Title: Protein content of normal human medulla oblongata from autopsy (rows 1–486 of 2917)

The medulla oblongata, the lowest part of the brainstem, was sampled at autopsy from histologically normal individuals and pooled. It was analysed by label-free LC-MS/MS, with proteins ranked by peak area. The medulla is rich in fibre tracts and contains nuclei that control breathing and heart rate.

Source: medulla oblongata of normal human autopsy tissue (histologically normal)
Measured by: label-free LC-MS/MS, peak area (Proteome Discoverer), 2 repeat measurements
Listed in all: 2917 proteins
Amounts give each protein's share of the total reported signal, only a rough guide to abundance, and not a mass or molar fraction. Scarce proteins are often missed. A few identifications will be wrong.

GFAP; 48000 ppm
GAPDH; 35000 ppm
HBB; 23000 ppm
ACTB; 20000 ppm
MBP; 18000 ppm
TUBA4A; 16000 ppm
TUBA1C; 16000 ppm
TUBA8; 15000 ppm
ACTA2; 13000 ppm
PKM; 12000 ppm
HBD; 12000 ppm
ENO1; 11000 ppm
HBA1; 11000 ppm
DPYSL2; 11000 ppm
ACTBL2; 9800 ppm
ALB; 8900 ppm
PRDX1; 7900 ppm
TUBB; 7500 ppm
TUBB2A; 7500 ppm
TUBB2B; 7500 ppm
TUBB4B; 7500 ppm
ALDOC; 7000 ppm
ENO2; 6900 ppm
NEFM; 6800 ppm
NEFL; 6600 ppm
TUBB3; 6500 ppm
CKB; 6300 ppm
PLP1; 6100 ppm
H2BC1; 6000 ppm
TUBB4A; 5900 ppm
PEBP1; 5900 ppm
YWHAZ; 5200 ppm
MDH1; 5200 ppm
PRDX2; 4900 ppm
PGK1; 4700 ppm
VIM; 4500 ppm
ALDOA; 4500 ppm
H2AC20; 4400 ppm
LDHB; 4400 ppm
H2AC6; 4400 ppm
YWHAE; 4300 ppm
GLUD1; 4200 ppm
MDH2; 4100 ppm
HSPA8; 4100 ppm
UCHL1; 4000 ppm
TUBB6; 3900 ppm
HSPA2; 3900 ppm
GLUD2; 3800 ppm
PGAM1; 3800 ppm
NEFH; 3700 ppm
INA; 3700 ppm
PRDX6; 3500 ppm
SOD1; 3500 ppm
GSTP1; 3300 ppm
ATP1A3; 3200 ppm
H2BC12; 3200 ppm
H2AC21; 3200 ppm
HSP90AA1; 3200 ppm
H2BC26; 3200 ppm
CRMP1; 3200 ppm
H2AX; 3100 ppm
H2AZ1; 3100 ppm
PPIA; 3000 ppm
ATP1A1; 3000 ppm
VCAN; 2900 ppm
YWHAG; 2800 ppm
YWHAQ; 2700 ppm
HSPA6; 2700 ppm
ATP5F1B; 2700 ppm
HSPA1B; 2700 ppm
HSP90AB1; 2700 ppm
KRT4; 2500 ppm
KRT80; 2500 ppm
S100B; 2500 ppm
NPM2; 2500 ppm
YWHAB; 2500 ppm
ATP1A2; 2400 ppm
YWHAH; 2400 ppm
HSPA1L; 2400 ppm
SFN; 2400 ppm
SLC1A3; 2300 ppm
GDI1; 2300 ppm
CBR1; 2200 ppm
DES; 2200 ppm
PGAM2; 2200 ppm
H4C1; 2100 ppm
LDHA; 2100 ppm
LGALS1; 2100 ppm
CD81; 2100 ppm
MIF; 2000 ppm
TPI1; 2000 ppm
DPYSL3; 2000 ppm
ALDH2; 2000 ppm
GSN; 2000 ppm
PARK7; 2000 ppm
CBR3; 1900 ppm
QDPR; 1800 ppm
SPTAN1; 1800 ppm
ACO2; 1800 ppm
PRDX5; 1700 ppm
KRT7; 1700 ppm
KRT8; 1700 ppm
CFL1; 1700 ppm
ATP1B1; 1700 ppm
HAPLN2; 1700 ppm
PYGB; 1700 ppm
GOT1; 1600 ppm
CNDP2; 1600 ppm
PYGM; 1600 ppm
HSPD1; 1600 ppm
PRDX4; 1500 ppm
CALM2; 1500 ppm
MAP1B; 1500 ppm
CA2; 1500 ppm
ATP5F1A; 1500 ppm
PRDX3; 1400 ppm
CSRP1; 1400 ppm
HSPA5; 1300 ppm
S100A1; 1300 ppm
PSAP; 1300 ppm
CALB2; 1300 ppm
CLTC; 1200 ppm
SNCG; 1200 ppm
GDI2; 1200 ppm
ATP12A; 1200 ppm
CNP; 1200 ppm
GNAO1; 1100 ppm
CFL2; 1100 ppm
PGK2; 1100 ppm
GPD1; 1100 ppm
GNAT2; 1100 ppm
GNA12; 1100 ppm
PYGL; 1100 ppm
SCRN1; 1100 ppm
NCAM1; 1000 ppm
PFN1; 1000 ppm
ARHGDIA; 1000 ppm
SLC25A31; 980 ppm
NDRG2; 970 ppm
CKMT2; 960 ppm
PLEC; 960 ppm
HSPA9; 940 ppm
ALDH1A1; 930 ppm
TNR; 920 ppm
EEF1A1; 890 ppm
GPI; 890 ppm
HSPB1; 890 ppm
SPTBN1; 870 ppm
SEPTIN2; 860 ppm
ABAT; 860 ppm
SLC25A4; 840 ppm
ALDH1A3; 840 ppm
FABP5; 830 ppm
SLC25A6; 830 ppm
SLC25A5; 830 ppm
EEF1A2; 820 ppm
GNAL; 810 ppm
BLTP3A; 800 ppm, seen in 1 of 2
SEPTIN7; 800 ppm
MAPK1; 790 ppm
MAPK3; 780 ppm
WARS1; 780 ppm
TMSB4X; 770 ppm
CS; 770 ppm
CLTCL1; 760 ppm
NPEPPS; 760 ppm
CD44; 760 ppm
GLUL; 750 ppm
MT1G; 740 ppm
RAB15; 730 ppm
RAB35; 730 ppm
PADI2; 730 ppm
FBXO2; 720 ppm
ALDH7A1; 720 ppm
CRYAB; 710 ppm
H1-3; 700 ppm
H1-4; 700 ppm
GOT2; 700 ppm
CTSD; 700 ppm
ALDH5A1; 690 ppm
SLC1A2; 670 ppm
ANXA5; 670 ppm
ALDH1A2; 670 ppm
ESD; 660 ppm
RAB43; 660 ppm
RAB12; 660 ppm
RAB37; 660 ppm
RAB30; 660 ppm
TF; 650 ppm
GSTM2; 650 ppm
PHGDH; 650 ppm
GNB1; 640 ppm
UBA1; 630 ppm
IDH2; 630 ppm
ACAT1; 620 ppm
GRHPR; 620 ppm
PDGFRB; 620 ppm
KIT; 620 ppm
PDGFRA; 620 ppm
DDAH1; 600 ppm
RAB1B; 600 ppm
RAB1A; 600 ppm
ST13; 590 ppm
TRAP1; 570 ppm
GNAI1; 570 ppm
GPM6B; 570 ppm
MSN; 560 ppm
EZR; 560 ppm
STMN1; 550 ppm
AKR7A2; 550 ppm
ADH5; 550 ppm
SRI; 550 ppm
MFN1; 540 ppm, seen in 1 of 2
ALDH9A1; 540 ppm
MTPN; 540 ppm
CALB1; 540 ppm
GNAI2; 540 ppm
ALDH6A1; 530 ppm
PRPH; 530 ppm
ACOT7; 530 ppm
FSCN1; 530 ppm
RDX; 530 ppm
TMT1A; 520 ppm
GNAI3; 520 ppm
HSPE1; 520 ppm
TKT; 520 ppm
TPM4; 510 ppm
GNB2; 510 ppm
IDH3A; 510 ppm
MAP1A; 510 ppm
ALDH4A1; 510 ppm
PGM1; 500 ppm
SH3GL2; 500 ppm
CNTN1; 500 ppm
DPYS; 500 ppm
RAB33B; 500 ppm
RAB39B; 500 ppm
KRT1; 500 ppm
VCP; 490 ppm
RAB10; 490 ppm
AKR1B1; 480 ppm
SEPTIN8; 480 ppm
HSP90AB3P; 480 ppm
TPM3; 480 ppm
SKP1; 480 ppm
RAB13; 480 ppm
GNG12; 470 ppm
PSAT1; 460 ppm
TALDO1; 460 ppm
PGD; 460 ppm
MT-CO2; 460 ppm
TPM1; 460 ppm
AQP4; 460 ppm
TPM2; 460 ppm
GNAS; 460 ppm
PPP2R1A; 450 ppm
ATP6V1B2; 450 ppm
MAP6; 450 ppm
HSP90B1; 450 ppm
SELENBP1; 440 ppm
SNCB; 440 ppm
RNH1; 440 ppm
LAP3; 430 ppm
H3C15; 430 ppm
H3-3A; 430 ppm
CRYL1; 430 ppm
SEPTIN14; 430 ppm, seen in 1 of 2
RHOA; 430 ppm
RHOC; 430 ppm
ATP6V1A; 420 ppm
MAG; 420 ppm
RAB3A; 410 ppm
RAB3D; 410 ppm
PCBP2; 410 ppm
RAB8B; 410 ppm
NID1; 410 ppm
PCBP1; 410 ppm
GNA13; 410 ppm
HSPA4; 410 ppm
RAB3B; 410 ppm
RAB3C; 410 ppm
PICALM; 400 ppm
PFN2; 400 ppm
MARCKS; 400 ppm
HSP90AB4P; 400 ppm
PAFAH1B2; 400 ppm
RAN; 400 ppm
CA1; 400 ppm
PEA15; 400 ppm
DYNLL1; 390 ppm
CKMT1A; 390 ppm
FH; 390 ppm
RAB8A; 390 ppm
ENPP6; 390 ppm
DPYSL5; 390 ppm
CANX; 390 ppm
ADD1; 380 ppm
STXBP1; 380 ppm
SNAP91; 380 ppm
ETFA; 380 ppm
MAOB; 380 ppm
TPPP3; 380 ppm
GNB4; 380 ppm
DDAH2; 380 ppm
TUBB8; 370 ppm
GSTO1; 370 ppm
SIRT2; 370 ppm
HADHA; 370 ppm
RAB14; 360 ppm
DYNLL2; 360 ppm
ATP5PF; 360 ppm
CAPZA2; 360 ppm
GNPDA2; 360 ppm
GSTM3; 350 ppm
KRT73; 350 ppm
KRT2; 350 ppm
HINT1; 350 ppm
CAPZA1; 350 ppm
GIT1; 350 ppm
IGHG1; 340 ppm
RAB7A; 340 ppm
BCAN; 340 ppm
DYNC1H1; 340 ppm
DLD; 330 ppm
ATP5PO; 330 ppm
PMP2; 330 ppm
MYL6B; 330 ppm
ANK2; 330 ppm
PCMT1; 330 ppm
RAC1; 330 ppm
BASP1; 330 ppm
SORD; 330 ppm
RHOB; 330 ppm
SLC3A2; 320 ppm
SH3BGRL; 320 ppm
PPP2CA; 320 ppm
PPP2CB; 320 ppm
MAPT; 320 ppm
CAND1; 320 ppm
CCT2; 310 ppm
FHL1; 310 ppm
HK1; 310 ppm
RAC2; 310 ppm
NSF; 310 ppm
RTN4; 310 ppm
PCBP3; 300 ppm
GAP43; 300 ppm
EEF2; 300 ppm
RAC3; 300 ppm
ATP6V1E1; 300 ppm
PAICS; 300 ppm
AHCY; 300 ppm
DBI; 300 ppm
ALDH1B1; 300 ppm
TUBB1; 300 ppm
BDH2; 300 ppm
COX7A2; 290 ppm
DDT; 290 ppm
MOG; 290 ppm
DLAT; 290 ppm
ACTR1A; 290 ppm
RAB4A; 290 ppm
ACYP2; 290 ppm
STIP1; 290 ppm
RAB4B; 280 ppm
KRT6B; 280 ppm
KRT6A; 280 ppm
KRT5; 280 ppm
TXN; 280 ppm
UBE2V1; 280 ppm
DSTN; 280 ppm
ACTR3; 280 ppm
ACOT13; 280 ppm
NFASC; 270 ppm
TPPP; 270 ppm
ADD3; 270 ppm
EEF1G; 270 ppm
PTPRZ1; 270 ppm
NIPSNAP2; 270 ppm
HSPH1; 270 ppm
ECHS1; 270 ppm
ARF5; 270 ppm
RAP1B; 270 ppm
PIP4K2A; 270 ppm
AK1; 270 ppm
ARF3; 260 ppm
SLC25A3; 260 ppm
RAP1A; 260 ppm
HSPA12A; 260 ppm
OMG; 260 ppm
UGP2; 260 ppm
AP2B1; 260 ppm
UBE2N; 260 ppm
CD9; 260 ppm
PPT1; 260 ppm
ALDH1L1; 260 ppm
EPPK1; 260 ppm
RAB6B; 260 ppm
HADHB; 260 ppm
RPL23; 260 ppm
APOA1; 260 ppm
CUTA; 260 ppm
ANXA2; 250 ppm
ACAT2; 250 ppm
DCTN2; 250 ppm
APOD; 250 ppm
RPLP2; 250 ppm
RAB6A; 250 ppm
DCLK1; 250 ppm
NDUFB10; 250 ppm
SEPTIN11; 250 ppm
IMPA1; 250 ppm
HDHD2; 250 ppm
S100A13; 250 ppm
CYCS; 250 ppm
AHCYL1; 240 ppm
NHERF1; 240 ppm
SARS1; 240 ppm
CAMK2G; 240 ppm
CCT4; 240 ppm
SYN1; 240 ppm
ACTR1B; 240 ppm
HSP90AA5P; 240 ppm
PTPA; 240 ppm
ATP1B2; 240 ppm
HNRNPK; 240 ppm
BIN1; 240 ppm
UBE2V2; 240 ppm
PCSK1N; 230 ppm
PDIA3; 230 ppm
SHMT2; 230 ppm
AHCYL2; 230 ppm
CLU; 230 ppm
RAB11B; 230 ppm
S100A6; 230 ppm
CCT8; 230 ppm
ENOPH1; 230 ppm
TBCA; 230 ppm
SLC4A4; 230 ppm
AKR7A3; 230 ppm
FASN; 230 ppm
IGHG3; 220 ppm
WDR1; 220 ppm
UQCRC1; 220 ppm
PDHB; 220 ppm
DLST; 220 ppm
PHYHIPL; 220 ppm
IDH3G; 220 ppm
STMN2; 220 ppm
HKDC1; 220 ppm
ACTN4; 220 ppm
NME2; 220 ppm
NME1; 220 ppm
H2BC19P; 220 ppm
CALR; 220 ppm
GSTM5; 220 ppm
OLA1; 220 ppm
CCT6A; 220 ppm
SEPTIN6; 220 ppm
A2M; 220 ppm
ANXA6; 220 ppm
HSPA4L; 220 ppm
PPP1R14A; 220 ppm
ETFB; 210 ppm
DECR1; 210 ppm
OXCT1; 210 ppm
ACLY; 210 ppm
GSTM4; 210 ppm
HNRNPD; 210 ppm
AKR1A1; 210 ppm
EIF4A2; 210 ppm
TAGLN3; 210 ppm
MGST3; 210 ppm
SH3GL1; 210 ppm
PPP2R1B; 210 ppm
AKR1B15; 210 ppm, seen in 1 of 2
CDC42; 200 ppm
SCG2; 200 ppm
HK2; 200 ppm
CCT3; 200 ppm
KPNB1; 200 ppm
SYP; 200 ppm
GSTM1; 200 ppm
CYRIB; 200 ppm
MTAP; 200 ppm
CAPN1; 200 ppm

GFAP is the most abundant protein, and neurofilament light and medium chains rank highly, as expected for this fibre-rich brainstem region with many astrocytes. Hemoglobin, peroxiredoxin-2 and albumin point to a sizeable contribution from blood.